## Cer 18:2;O2/14:0

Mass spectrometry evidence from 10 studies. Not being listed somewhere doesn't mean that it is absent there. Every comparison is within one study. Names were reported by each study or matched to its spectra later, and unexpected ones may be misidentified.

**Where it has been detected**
blood plasma (Homo sapiens)  2 studies
HEK293 cells (Homo sapiens)  1 study
subcutaneous adipose tissue (Homo sapiens)  1 study
visceral adipose tissue (Homo sapiens)  1 study
bone (Homo sapiens)  1 study
aortic valve (Homo sapiens)  1 study
feces (Homo sapiens)  1 study
MIA PaCa-2 cells (Homo sapiens)  1 study
HT-1080 cells (Homo sapiens)  1 study
heart (Mus musculus)  1 study

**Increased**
fibrotic vs mildly diseased section, in tricuspid aortic valve tissue from female patients with fibro-calcific aortic valve disease: 3.9-fold (n=6)
calcific vs mildly diseased section, in tricuspid aortic valve tissue from female patients with fibro-calcific aortic valve disease: 10-fold (n=6)
calcific vs mildly diseased section, in tricuspid aortic valve tissue from male patients with fibro-calcific aortic valve disease: 6.5-fold (n=8)
calcific vs mildly diseased section, in bicuspid aortic valve tissue from female patients with fibro-calcific aortic valve disease: 13-fold (n=4)
calcific vs mildly diseased section, in bicuspid aortic valve tissue from male patients with fibro-calcific aortic valve disease: 4.9-fold (n=4)
obese vs lean, subcutaneous depot, in subcutaneous white adipose tissue pools from humans: 4.4-fold (n=3)
obese vs lean, visceral depot, in visceral white adipose tissue pools from humans: 2.9-fold (n=3)